== Cer 20:1;O2/24:0;O ==

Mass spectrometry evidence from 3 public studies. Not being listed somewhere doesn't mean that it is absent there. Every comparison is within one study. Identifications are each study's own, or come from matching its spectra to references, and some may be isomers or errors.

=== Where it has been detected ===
* whole body (Haemonchus contortus): 1 study
* intestinal lumen (Homo sapiens): 1 study
* stool (Homo sapiens): 1 study
* lung (Mus musculus): 1 study